Arabidopsis thaliana Histone acetyltransferase of the MYST family 1 (HAM1)

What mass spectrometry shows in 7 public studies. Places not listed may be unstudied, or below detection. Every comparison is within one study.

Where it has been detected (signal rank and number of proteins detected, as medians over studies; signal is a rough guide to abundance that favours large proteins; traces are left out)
root  rank 4600 of 7600 (3 studies, 3800 to 4900)
seed  rank 5100 of 7800 (1 study)

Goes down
lon1-1 mutant vs wild type Col-0, in 8-day-old dark-grown seedlings of Arabidopsis thaliana: 2.3x (n=3)

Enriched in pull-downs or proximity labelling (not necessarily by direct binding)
GBPL3-TurboID-3HA pull-down vs wild-type control pull-down, in streptavidin pull-downs from biotin-treated 7-day-old Arabidopsis thaliana seedlings: quantified only in GBPL3 bait (n=2)
histone H2B-TurboID pull-down vs nuclear TurboID-YFP control, in biotin-labelled streptavidin pull-downs from transgenic Arabidopsis thaliana seedlings expressing nuclear TurboID-YFP: 3.3x (n=3)